## Alpha-soluble NSF attachment protein (NAPA) in Homo sapiens (entries 1 to 290 of 1163)

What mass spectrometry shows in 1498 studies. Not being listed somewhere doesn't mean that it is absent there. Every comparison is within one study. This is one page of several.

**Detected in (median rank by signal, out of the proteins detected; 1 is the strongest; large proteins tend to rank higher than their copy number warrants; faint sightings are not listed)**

dentate gyrus — rank 220 of 4900 (1 study)
NB4 cells — rank 230 of 4900 (2 studies, 79 to 380)
WaGa cells (Homo sapiens with Merkel cell polyomavirus) — rank 260 of 4200 (1 study)
VCaP cells — rank 340 of 6300 (2 studies, 300 to 380)
reticulocytes — rank 150 of 1200 (1 study)
lymphoma cell lines — rank 420 of 9100 (1 study)
temporal cortex — rank 310 of 4800 (2 studies, 240 to 390)
myospheres — rank 240 of 2500 (1 study)
proximal tubular epithelial cells — rank 400 of 6400 (1 study)
peripheral blood AML blasts — rank 370 of 5500 (1 study)
lens — rank 150 of 880 (2 studies, 140 to 160)
iris — rank 270 of 2800 (1 study)
skin organoid epidermis — rank 440 of 7100 (1 study)
bone marrow reticulocytes — rank 220 of 1700 (1 study)
Ewing sarcoma cells — rank 460 of 7300 (1 study)
Merkel cell carcinoma xenograft tumor (Homo sapiens with Mus musculus) — rank 560 of 11000 (1 study)
germinal vesicle oocytes — rank 420 of 6000 (1 study)
brainstem — rank 350 of 4000 (1 study)
low-density neutrophils — rank 320 of 3200 (1 study)
2-cell embryo — rank 440 of 6100 (1 study)
olfactory neuroepithelial cells — rank 310 of 2900 (1 study)
sensorimotor cortex — rank 320 of 3200 (1 study)
bile duct — rank 390 of 4600 (1 study)
platelets — rank 320 of 3100 (7 studies, 250 to 1100)
cerebellum — rank 350 of 3700 (5 studies, 170 to 440)
peripheral blood leukemia cells — rank 440 of 5600 (3 studies, 400 to 570)
CD4+ T cells — rank 510 of 7700 (3 studies, 400 to 850)
differentiated neural progenitor cells — rank 450 of 5900 (1 study)
NCM460 cells — rank 220 of 1300 (1 study)
middle temporal gyrus — rank 340 of 3200 (1 study)
gingival fibroblasts (Homo sapiens with Human alphaherpesvirus 1) — rank 440 of 5200 (1 study)
TEX cells — rank 510 of 6800 (1 study)
U251 cells — rank 460 of 5400 (3 studies, 420 to 780)
PeTa cells — rank 380 of 3700 (1 study)
skin-derived mast cells — rank 400 of 4100 (1 study)
hepatic stellate cells — rank 500 of 6400 (1 study)
mature monocyte-derived dendritic cells — rank 390 of 3800 (1 study)
red blood cells — rank 140 of 490 (9 studies, middle half 120 to 190)
kidney tubular epithelial cells — rank 640 of 9200 (1 study)
induced neurons — rank 510 of 5900 (5 studies, 410 to 1100)
THP-1 cells (Homo sapiens with Mycobacterium marinum) — rank 370 of 3100 (1 study)
MEG-01 cells — rank 580 of 7300 (2 studies, 540 to 620)
kidney tubules — rank 480 of 5000 (1 study)
craniopharyngioma — rank 410 of 3600 (1 study)
microglia — rank 580 of 7200 (1 study)
Hs 578T cells — rank 520 of 5600 (2 studies, 350 to 680)
temporal lobe — rank 420 of 3800 (1 study)
organotypic epidermis — rank 570 of 6700 (1 study)
double-positive cells — rank 530 of 5800 (1 study)
frontal cortex — rank 410 of 3500 (6 studies, 360 to 620)
neurons — rank 530 of 5800 (1 study)
endothelial cells — rank 470 of 4300 (1 study)
H4 cells — rank 510 of 5100 (1 study)
occipital cortex — rank 440 of 3800 (1 study)
urothelial tumor cells — rank 440 of 3700 (1 study)
monocyte-derived mature dendritic cells — rank 470 of 3900 (1 study)
neutrophils — rank 400 of 2900 (5 studies, 220 to 600)
blood platelets — rank 380 of 2600 (4 studies, 270 to 540)
MDA-MB-415 cells — rank 480 of 4000 (1 study)
premotor cortex — rank 460 of 3700 (1 study)
coronary artery smooth muscle cells — rank 460 of 3600 (2 studies, 410 to 500)
peripheral blood mononuclear cells — rank 590 of 5900 (5 studies, 400 to 840)
prefrontal cortex — rank 540 of 5000 (2 studies, 430 to 660)
PL-21 cells — rank 580 of 5700 (1 study)
MKL-1 cells (Homo sapiens with Merkel cell polyomavirus) — rank 480 of 3900 (1 study)
circulating osteoprogenitor cells — rank 420 of 2900 (1 study)
leukemic stem/progenitor cells — rank 690 of 7800 (1 study)
infected red blood cells (Plasmodium falciparum with Homo sapiens) — rank 340 of 1900 (1 study)
parietal cortex — rank 480 of 3700 (1 study)
pheochromocytoma cells — rank 470 of 3600 (1 study)
lymphoblastoid cells — rank 480 of 3600 (2 studies, 410 to 540)
meibomian gland carcinoma cells — rank 480 of 3800 (1 study)
carotid artery — rank 370 of 2200 (1 study)
U-87 MG cells — rank 570 of 5200 (4 studies, 400 to 1000)
COR-L24 cells — rank 740 of 8500 (1 study)
substantia nigra — rank 560 of 4800 (3 studies, 370 to 730)
iPSC-derived microglia — rank 560 of 4800 (4 studies, 480 to 720)
pancreatic neuroendocrine neoplasm — rank 680 of 7000 (1 study)
retinal pigment epithelium — rank 690 of 7100 (1 study)
Mono-Mac-6 cells — rank 630 of 6000 (1 study)
blood — rank 250 of 950 (3 studies, 140 to 250)
BEAS-2B cells — rank 590 of 5100 (2 studies, 540 to 630)
HT-29 cells — rank 690 of 7100 (6 studies, 560 to 3400)
A549-hACE2 cells — rank 670 of 6700 (1 study)
RPMI-8226 cells — rank 650 of 6200 (2 studies, 530 to 760)
aortic smooth muscle cells — rank 600 of 5300 (1 study)
SW1990 cells — rank 700 of 7000 (1 study)
LS1034 cells — rank 740 of 7900 (1 study)
monocyte-derived mature dendritic cells (Homo sapiens with Human alphaherpesvirus 2) — rank 520 of 3900 (1 study)
HMy2.C1R cells — rank 730 of 7700 (1 study)
KG-1a cells — rank 650 of 6000 (1 study)
Calu-3 cells (Homo sapiens with Severe acute respiratory syndrome coronavirus 2) — rank 720 of 7400 (4 studies, 460 to 1200)
JeKo-1 cells — rank 620 of 5500 (1 study)
iPSC-derived macrophages — rank 560 of 4500 (4 studies, 470 to 740)
HCCLM3 cells — rank 650 of 5800 (1 study)
mobilized peripheral blood CD34+ cells — rank 770 of 8300 (1 study)
A549 cells (Homo sapiens with Influenza B virus) — rank 620 of 5300 (1 study)
HL-60 cells — rank 580 of 4600 (6 studies, 440 to 1300)
cholangiocytes — rank 740 of 7500 (1 study)
patient-derived tumoroids — rank 690 of 6600 (1 study)
hippocampus — rank 550 of 4100 (4 studies, 280 to 820)
iPSC-derived midbrain dopaminergic neurons — rank 700 of 6800 (2 studies, 650 to 750)
paraganglioma — rank 500 of 3500 (1 study)
bladder cancer cell lines — rank 600 of 4900 (1 study)
NCI-H1650 cells — rank 500 of 3300 (1 study)
macrophages — rank 520 of 3600 (2 studies, 310 to 740)
MCF7-TR cells — rank 490 of 3100 (1 study)
cardiac endothelial cells — rank 800 of 8400 (1 study)
AC16 cells — rank 700 of 6500 (2 studies, 520 to 890)
A549-hACE2 cells (Homo sapiens with Severe acute respiratory syndrome coronavirus 2) — rank 720 of 6700 (1 study)
hippocampal graft (Homo sapiens with Mus musculus) — rank 770 of 7600 (1 study)
NALM-6 cells — rank 790 of 8100 (1 study)
monocyte-derived mature dendritic cells (Homo sapiens with Human alphaherpesvirus 1) — rank 550 of 3900 (1 study)
mammary epithelial and breast cancer cell lines — rank 580 of 4300 (1 study)
SK-N-BE(2)-C cells — rank 610 of 4700 (1 study)
adrenal medulla — rank 440 of 2400 (1 study)
WM239A cells — rank 760 of 7200 (1 study)
blood neutrophils — rank 530 of 3500 (10 studies, middle half 480 to 590)
adrenal gland — rank 710 of 6300 (3 studies, 610 to 720)
MDA-MB-468 cells — rank 670 of 5600 (5 studies, 530 to 1400)
BLM cells — rank 790 of 7700 (1 study)
vertebra — rank 680 of 5700 (1 study)
Flp-In T-REx 293 cells — rank 820 of 8300 (1 study)
tumor-associated macrophages — rank 620 of 4700 (2 studies, 550 to 690)
THP-1 cells (Homo sapiens with Semliki Forest virus) — rank 640 of 4900 (1 study)
dermal lymphatic endothelial cells — rank 620 of 4600 (1 study)
T-ALL cells — rank 630 of 4800 (2 studies, 390 to 870)
aortic endothelial cells — rank 720 of 6100 (2 studies, 530 to 900)
cortical organoids — rank 640 of 4800 (5 studies, 560 to 1200)
dorsolateral prefrontal cortex — rank 490 of 2800 (1 study)
mature monocyte-derived dendritic cells (Homo sapiens with human herpesvirus 2) — rank 570 of 3800 (1 study)
A549 cells (Homo sapiens with Influenza A virus) — rank 770 of 7100 (4 studies, 620 to 1500)
Purkinje cells — rank 540 of 3400 (1 study)
MM6 cells — rank 710 of 5900 (1 study)
pancreatic stellate cells — rank 600 of 4200 (1 study)
astrocytes — rank 590 of 4000 (3 studies, 570 to 1400)
OCI cells — rank 500 of 2900 (1 study)
Jurkat cells — rank 720 of 5900 (18 studies, middle half 650 to 870)
liver sinusoidal endothelial cells — rank 770 of 6800 (1 study)
SF188 cells — rank 490 of 2800 (1 study)
peripheral blood leukocytes — rank 600 of 4100 (1 study)
KURAMOCHI cells — rank 670 of 5100 (1 study)
brain microvascular endothelial cells — rank 650 of 4900 (5 studies, 620 to 800)
CD4+ CAR-T cells — rank 670 of 5100 (1 study)
pelvis — rank 700 of 5400 (1 study)
cerebral cortex — rank 700 of 5500 (5 studies, 400 to 1900)
bone marrow stromal stem cells — rank 580 of 3700 (1 study)
HEK293T cells (Homo sapiens with Severe acute respiratory syndrome coronavirus 2) — rank 690 of 5200 (1 study)
osteoblasts — rank 800 of 7100 (1 study)
memory T cells — rank 710 of 5500 (1 study)
neural stem cells — rank 880 of 8400 (2 studies, 740 to 1000)
MV4-11 cells — rank 760 of 6300 (6 studies, 520 to 1100)
high-grade glioma — rank 560 of 3500 (2 studies, 210 to 920)
retina — rank 620 of 4100 (2 studies, 600 to 630)
monocyte-derived macrophages — rank 600 of 3900 (10 studies, middle half 420 to 640)
olfactory bulb — rank 530 of 3000 (2 studies, 450 to 620)
thymus — rank 530 of 3100 (1 study)
BJ-5ta cells — rank 770 of 6400 (1 study)
LX-2 cells — rank 830 of 7300 (2 studies, 640 to 1000)
liver metastasis — rank 810 of 7000 (1 study)
pancreatic duct-like organoids — rank 700 of 5200 (2 studies, 510 to 890)
22Rv1 cells — rank 700 of 5100 (8 studies, middle half 570 to 830)
CD34+ hematopoietic stem/progenitor cells — rank 810 of 7000 (1 study)
K029A cells — rank 790 of 6600 (1 study)
MOLT-4 cells — rank 730 of 5600 (2 studies, 580 to 880)
acute myeloid leukemia cells — rank 640 of 4300 (1 study)
intervertebral disc — rank 360 of 1400 (1 study)
LM3 cells — rank 710 of 5300 (1 study)
naive pluripotent stem cells — rank 640 of 4300 (1 study)
Calu-3 cells — rank 850 of 7400 (2 studies, 460 to 1200)
JHOC-5 cells — rank 820 of 6900 (2 studies, 690 to 940)
adipose-derived stem cells — rank 550 of 3100 (1 study)
A549-ACE2 cells (Homo sapiens with Severe acute respiratory syndrome-related coronavirus) — rank 750 of 5700 (1 study)
mature monocyte-derived dendritic cells (Homo sapiens with human herpesvirus 1) — rank 610 of 3800 (1 study)
LUHMES cells — rank 690 of 4700 (2 studies, 610 to 770)
iPSC-derived dopaminergic neurons — rank 940 of 8800 (1 study)
white matter — rank 450 of 2000 (6 studies, 300 to 890)
HPNE cells — rank 710 of 4900 (1 study)
telencephalic organoids — rank 780 of 5900 (1 study)
ML-2 cells — rank 770 of 5800 (1 study)
TT cells — rank 910 of 8100 (1 study)
buccal epithelial cells — rank 210 of 440 (1 study)
mesenchymal stem cells — rank 700 of 4800 (4 studies, 440 to 780)
MM.1S cells — rank 760 of 5600 (8 studies, middle half 680 to 1100)
CD8+ CAR-T cells — rank 810 of 6400 (1 study)
lentoid bodies — rank 960 of 8700 (1 study)
fibroblasts (Homo sapiens with human cytomegalovirus) — rank 830 of 6600 (1 study)
granulosa cells — rank 650 of 4000 (4 studies, 500 to 830)
kidney tubulointerstitium — rank 850 of 6800 (1 study)
cartilage chondrocytes — rank 570 of 3100 (1 study)
N/TERT-1 keratinocytes — rank 860 of 6900 (1 study)
OE19 cells — rank 590 of 3200 (1 study)
H9 embryonic stem cells — rank 700 of 4600 (1 study)
BE(2)-C cells — rank 760 of 5400 (2 studies, 620 to 910)
THP-1 macrophages — rank 730 of 4900 (9 studies, middle half 610 to 770)
trophoblast stem cells — rank 750 of 5200 (2 studies, 440 to 1100)
endothelial colony forming cells — rank 950 of 8300 (1 study)
HBEC3-KT cells — rank 710 of 4600 (1 study)
BT-20 cells — rank 810 of 6000 (2 studies, 580 to 1000)
adipocytes — rank 640 of 3700 (2 studies, 540 to 740)
induced regulatory T cells — rank 620 of 3500 (1 study)
EOL-1 cells — rank 810 of 5900 (1 study)
CD34+ bone marrow cells — rank 680 of 4100 (1 study)
PNT1A cells — rank 770 of 5300 (1 study)
breast tumor — rank 680 of 4100 (7 studies, 310 to 1200)
Tig120 fibroblasts — rank 620 of 3500 (1 study)
prostate — rank 530 of 2500 (3 studies, 530 to 770)
monocytes — rank 570 of 2900 (4 studies, 470 to 630)
blood outgrowth endothelial cells — rank 970 of 8300 (1 study)
liver — rank 730 of 4700 (20 studies, middle half 600 to 870)
lung endothelial cells — rank 980 of 8500 (1 study)
RERF-LC-KJ cells — rank 610 of 3300 (1 study)
amygdala — rank 440 of 1700 (1 study)
placenta barrier model — rank 900 of 7000 (1 study)
TIG-3 cells — rank 870 of 6700 (1 study)
HAP1 cells — rank 900 of 7100 (11 studies, middle half 850 to 1300)
glioblastoma tumor — rank 600 of 3100 (1 study)
OMM2.5 cells — rank 620 of 3400 (1 study)
SaOS-2 cells — rank 900 of 7000 (1 study)
kidney endothelial cells — rank 990 of 8500 (1 study)
lung — rank 620 of 3400 (9 studies, middle half 540 to 890)
pericytes (Homo sapiens with Severe acute respiratory syndrome coronavirus 2) — rank 870 of 6500 (1 study)
left atrium — rank 780 of 5300 (1 study)
cerebellar cortex — rank 420 of 1500 (1 study)
AGS cells — rank 780 of 5300 (3 studies, 550 to 950)
HMEC-1 cells — rank 620 of 3300 (1 study)
HFFF2 cells (Homo sapiens with Human betaherpesvirus 5) — rank 890 of 6800 (1 study)
liver endothelial cells — rank 1000 of 8400 (1 study)
Patu-T cells — rank 570 of 2800 (1 study)
iPSC-derived neurons — rank 890 of 6800 (6 studies, 460 to 1100)
brain endothelial cells — rank 1000 of 8500 (1 study)
pancreatic tumor — rank 950 of 7600 (3 studies, 750 to 1600)
stratum corneum — rank 650 of 3500 (1 study)
A431 cells — rank 860 of 6200 (4 studies, 600 to 1500)
pancreatic ductal adenocarcinoma xenograft (Homo sapiens with Mus musculus) — rank 580 of 2800 (1 study)
pericytes — rank 880 of 6500 (1 study)
NCI-H660 cells — rank 1100 of 9500 (1 study)
SET-2 cells — rank 840 of 5900 (1 study)
RPTEC/TERT1 cells — rank 690 of 4000 (1 study)
temporal artery — rank 710 of 4200 (1 study)
blastocyst — rank 830 of 5800 (1 study)
hepatocyte-like cells — rank 630 of 3300 (1 study)
mitral valve — rank 600 of 3000 (1 study)
HUVEC — rank 860 of 6000 (7 studies, 490 to 1300)
PSN1 cells — rank 1000 of 8900 (1 study)
glioblastoma stem cells — rank 600 of 2900 (2 studies, 550 to 640)
naive T cells — rank 810 of 5400 (1 study)
honeycomb cyst airway — rank 660 of 3500 (1 study)
pluripotent stem cell-derived neurons — rank 710 of 4100 (1 study)
THP-1 cells — rank 760 of 4600 (18 studies, middle half 620 to 980)
pericytes (Homo sapiens with Human immunodeficiency virus 1 with Severe acute respiratory syndrome coronavirus 2) — rank 900 of 6500 (1 study)
RD cells (Homo sapiens with Enterovirus A71) — rank 570 of 2600 (1 study)
GSC456 glioblastoma stem cells — rank 930 of 7000 (1 study)
luminal progenitor cells — rank 860 of 5800 (1 study)
BT-549 cells — rank 860 of 5900 (4 studies, 760 to 1300)
medulloblastoma — rank 980 of 7700 (2 studies, 400 to 1600)
HMC3 cells — rank 1000 of 8100 (2 studies, 600 to 1400)
oocytes — rank 490 of 1900 (1 study)
lung tumor — rank 770 of 4700 (5 studies, 440 to 1100)
CD4+CCR6+ T cells — rank 790 of 5000 (1 study)
skin tumor — rank 910 of 6500 (1 study)
cerebral organoids — rank 830 of 5400 (9 studies, middle half 570 to 1100)
meningioma — rank 520 of 2100 (1 study)
occipital artery — rank 740 of 4200 (1 study)
mural thrombus — rank 470 of 1700 (1 study)
colon goblet cells — rank 930 of 6800 (1 study)
Panc 10.05 cells — rank 840 of 5500 (1 study)
articular chondrocytes — rank 970 of 7200 (1 study)
SK-MEL-28 cells — rank 950 of 7000 (2 studies, 690 to 1200)
WI-38 cells — rank 570 of 2500 (1 study)
monocytes (Homo sapiens with Zika virus) — rank 610 of 2800 (1 study)
LS180 cells — rank 1200 of 11000 (1 study)
KM12C cells — rank 950 of 6800 (1 study)
skeletal muscle myotubes — rank 680 of 3400 (2 studies, 400 to 950)
WPMY-1 cells — rank 640 of 3100 (1 study)
MRC-5 cells — rank 800 of 4700 (2 studies, 660 to 940)
SW480 cells — rank 940 of 6500 (9 studies, middle half 860 to 1100)
dermal fibroblasts — rank 860 of 5300 (10 studies, middle half 690 to 1300)
SK-N-SH cells (Homo sapiens with Japanese encephalitis virus) — rank 660 of 3200 (1 study)
EGI-1 cells — rank 890 of 5800 (1 study)
brain — rank 800 of 4700 (5 studies, 290 to 2100)
MCF7 cells — rank 760 of 4200 (37 studies, middle half 590 to 1000)
bone marrow — rank 730 of 3800 (2 studies, 560 to 890)
left ventricle — rank 800 of 4700 (4 studies, 760 to 1100)
SW480 and SW620 cells — rank 710 of 3700 (1 study)
gastric cancer cell lines — rank 1000 of 7500 (1 study)
cancer-associated fibroblasts — rank 970 of 6700 (2 studies, 760 to 1200)
motor cortex — rank 660 of 3000 (1 study)
THP-1 macrophages (Homo sapiens with Vaccinia virus) — rank 1000 of 7200 (1 study)
iPSC-derived retinal pigment epithelium — rank 1000 of 7600 (1 study)